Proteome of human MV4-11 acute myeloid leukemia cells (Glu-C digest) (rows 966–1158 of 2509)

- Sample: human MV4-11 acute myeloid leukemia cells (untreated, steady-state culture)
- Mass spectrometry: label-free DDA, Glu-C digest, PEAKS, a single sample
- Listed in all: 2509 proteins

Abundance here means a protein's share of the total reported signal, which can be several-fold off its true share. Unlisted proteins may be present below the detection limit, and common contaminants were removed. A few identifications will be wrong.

- ARHGAP31 [Q2M1Z3]	110 ppm
- SEC61A1 [P61619]	110 ppm
- CNOT2 [Q9NZN8]	110 ppm
- DECR1 [Q16698]	110 ppm
- SRSF4 [Q08170]	110 ppm
- RREB1 [Q92766]	100 ppm
- PRPF3 [O43395]	100 ppm
- IKBKB [O14920]	100 ppm
- FDPS [P14324]	100 ppm
- ZFR [Q96KR1]	100 ppm
- TBC1D10B [Q4KMP7]	100 ppm
- ECPAS [Q5VYK3]	100 ppm
- RBM12 [Q9NTZ6]	100 ppm
- AP1S2 [P56377]	100 ppm
- FUS [P35637]	100 ppm
- PPP3CA [Q08209]	100 ppm
- NOC4L [Q9BVI4]	100 ppm
- S100A6 [P06703]	100 ppm
- HMG20A [Q9NP66]	100 ppm
- PSMD4 [P55036]	100 ppm
- GFM1 [Q96RP9]	100 ppm
- TIMM50 [Q3ZCQ8]	100 ppm
- ACSL1 [P33121]	100 ppm
- WBP11 [Q9Y2W2]	100 ppm
- GM2A [P17900]	100 ppm
- GBE1 [Q04446]	100 ppm
- HSDL2 [Q6YN16]	100 ppm
- TCEA1 [P23193]	100 ppm
- SNX2 [O60749]	100 ppm
- MPHOSPH10 [O00566]	100 ppm
- ARIH1 [Q9Y4X5]	100 ppm
- ATP2B4 [P23634]	100 ppm
- PSMB6 [P28072]	100 ppm
- TXNDC12 [O95881]	100 ppm
- TK1 [P04183]	100 ppm
- DDX39B [Q13838]	100 ppm
- RAD21 [O60216]	100 ppm
- CCAR1 [Q8IX12]	100 ppm
- POP4 [O95707]	99 ppm
- AQR [O60306]	99 ppm
- STING1 [Q86WV6]	99 ppm
- TM9SF4 [Q92544]	99 ppm
- DCPS [Q96C86]	98 ppm
- POP1 [Q99575]	98 ppm
- PTRHD1 [Q6GMV3]	98 ppm
- UBXN4 [Q92575]	97 ppm
- IPO7 [O95373]	97 ppm
- SNX6 [Q9UNH7]	97 ppm
- CRKL [P46109]	97 ppm
- SLC44A1 [Q8WWI5]	97 ppm
- TOMM34 [Q15785]	96 ppm
- PPID [Q08752]	96 ppm
- NEK9 [Q8TD19]	96 ppm
- CBX5 [P45973]	96 ppm
- IRGQ [Q8WZA9]	96 ppm
- MAX [P61244]	96 ppm
- PLCG2 [P16885]	95 ppm
- IGBP1 [P78318]	95 ppm
- ADSS2 [P30520]	95 ppm
- TIMM8A [O60220]	95 ppm
- DRG1 [Q9Y295]	94 ppm
- PSMA1 [P25786]	94 ppm
- SLC2A5 [P22732]	93 ppm
- PPA1 [Q15181]	93 ppm
- NDUFS3 [O75489]	93 ppm
- TRRAP [Q9Y4A5]	93 ppm
- GMFB [P60983]	93 ppm
- RBM28 [Q9NW13]	93 ppm
- SURF6 [O75683]	93 ppm
- TDP1 [Q9NUW8]	92 ppm
- ERP44 [Q9BS26]	92 ppm
- CNOT3 [O75175]	92 ppm
- MS4A3 [Q96HJ5]	92 ppm
- FKBP2 [P26885]	92 ppm
- CISD1 [Q9NZ45]	92 ppm
- ADD1 [P35611]	91 ppm
- BOLA2 [Q9H3K6]	91 ppm
- TBRG4 [Q969Z0]	91 ppm
- SNX5 [Q9Y5X3]	91 ppm
- BOD1L1 [Q8NFC6]	90 ppm
- APBB1IP [Q7Z5R6]	90 ppm
- ERGIC3 [Q9Y282]	90 ppm
- PHAX [Q9H814]	90 ppm
- THOP1 [P52888]	90 ppm
- CTPS1 [P17812]	90 ppm
- EIF3H [O15372]	90 ppm
- MCMBP [Q9BTE3]	90 ppm
- ANXA4 [P09525]	90 ppm
- NDUFAF3 [Q9BU61]	89 ppm
- EDF1 [O60869]	89 ppm
- COIL [P38432]	89 ppm
- RNF20 [Q5VTR2]	89 ppm
- FCGR2A [P12318]	89 ppm
- SAFB2 [Q14151]	88 ppm
- LACTB2 [Q53H82]	88 ppm
- LSM8 [O95777]	88 ppm
- HEATR1 [Q9H583]	88 ppm
- CCDC124 [Q96CT7]	88 ppm
- SAE1 [Q9UBE0]	88 ppm
- GCSH [P23434]	88 ppm
- ARL6IP5 [O75915]	88 ppm
- MSH2 [P43246]	87 ppm
- NDUFAB1 [O14561]	87 ppm
- SART3 [Q15020]	87 ppm
- MRPL30 [Q8TCC3]	87 ppm
- PPIG [Q13427]	87 ppm
- SRSF10 [O75494]	86 ppm
- TBL2 [Q9Y4P3]	86 ppm
- ARF1 [P84077]	86 ppm
- CSK [P41240]	86 ppm
- DCTN1 [Q14203]	86 ppm
- CCDC51 [Q96ER9]	86 ppm
- GLO1 [Q04760]	86 ppm
- PPP1R8 [Q12972]	86 ppm
- SCCPDH [Q8NBX0]	85 ppm
- SAMM50 [Q9Y512]	85 ppm
- HDHD2 [Q9H0R4]	85 ppm
- COX7A2 [P14406]	85 ppm
- SRSF6 [Q13247]	85 ppm
- CAPN2 [P17655]	84 ppm
- PPP2R2A [P63151]	84 ppm
- PGRMC1 [O00264]	84 ppm
- NRDC [O43847]	84 ppm
- PPAN [Q9NQ55]	84 ppm
- NDUFV3 [P56181]	84 ppm
- HNRNPD [Q14103]	84 ppm
- PRPSAP2 [O60256]	84 ppm
- LYN [P07948]	84 ppm
- C8orf33 [Q9H7E9]	83 ppm
- ZC3H4 [Q9UPT8]	83 ppm
- CIAO2B [Q9Y3D0]	83 ppm
- GPX1 [P07203]	83 ppm
- ZCCHC8 [Q6NZY4]	83 ppm
- PPOX [P50336]	83 ppm
- FAM107B [Q9H098]	82 ppm
- CSTF3 [Q12996]	82 ppm
- SETD3 [Q86TU7]	82 ppm
- HMGN5 [P82970]	82 ppm
- PNPT1 [Q8TCS8]	82 ppm
- MTHFD2 [P13995]	81 ppm
- CHAMP1 [Q96JM3]	81 ppm
- RAP1B [P61224]	81 ppm
- POLR2A [P24928]	80 ppm
- SYPL1 [Q16563]	80 ppm
- SEC62 [Q99442]	80 ppm
- RPL24 [P83731]	80 ppm
- SREK1 [Q8WXA9]	80 ppm
- NOP58 [Q9Y2X3]	79 ppm
- SNRPF [P62306]	79 ppm
- RAB3D [O95716]	79 ppm
- NCBP1 [Q09161]	79 ppm
- NRBP1 [Q9UHY1]	79 ppm
- CNOT7 [Q9UIV1]	79 ppm
- ZZEF1 [O43149]	78 ppm
- MYO1F [O00160]	78 ppm
- WDR12 [Q9GZL7]	78 ppm
- CPSF2 [Q9P2I0]	78 ppm
- CD300A [Q9UGN4]	78 ppm
- PYGB [P11216]	78 ppm
- ZEB2 [O60315]	78 ppm
- CNPY2 [Q9Y2B0]	77 ppm
- KAT8 [Q9H7Z6]	77 ppm
- DNTTIP2 [Q5QJE6]	77 ppm
- PGM2 [Q96G03]	77 ppm
- RAB11B [Q15907]	77 ppm
- RBM25 [P49756]	77 ppm
- RTCB [Q9Y3I0]	77 ppm
- GLG1 [Q92896]	77 ppm
- GPATCH8 [Q9UKJ3]	76 ppm
- ARHGEF6 [Q15052]	76 ppm
- DNMBP [Q6XZF7]	76 ppm
- EIF3B [P55884]	76 ppm
- SDF4 [Q9BRK5]	76 ppm
- UBE2G1 [P62253]	76 ppm
- HMGN3 [Q15651]	76 ppm
- SYAP1 [Q96A49]	76 ppm
- RPL18A [Q02543]	75 ppm
- CTSA [P10619]	75 ppm
- CDK5RAP3 [Q96JB5]	75 ppm
- PKN1 [Q16512]	75 ppm
- PEX16 [Q9Y5Y5]	75 ppm
- CD38 [P28907]	75 ppm
- NUDT1 [P36639]	75 ppm
- CD74 [P04233]	75 ppm
- MTA2 [O94776]	75 ppm
- EBNA1BP2 [Q99848]	75 ppm
- RAB27A [P51159]	75 ppm
- RUVBL1 [Q9Y265]	74 ppm
- ZC3H11A [O75152]	74 ppm
- CTNNBL1 [Q8WYA6]	74 ppm
- ACTBL2 [Q562R1]	74 ppm
- RPP38 [P78345]	73 ppm
- PHF10 [Q8WUB8]	73 ppm